RAF1 (Raf-1 proto-oncogene, serine/threonine kinase), Chlorocebus sabaeus

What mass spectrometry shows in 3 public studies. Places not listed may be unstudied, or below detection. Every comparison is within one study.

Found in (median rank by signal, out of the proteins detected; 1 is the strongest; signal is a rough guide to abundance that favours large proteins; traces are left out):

  Vero E6 cells  #1800 of 5100 (2 studies, 1700 to 1900)
  Vero E6 cells (Chlorocebus sabaeus with Severe acute respiratory syndrome coronavirus 2)  #1800 of 5200 (2 studies, 1800 to 1900)
  COS-7 cells  #5100 of 7900 (1 study)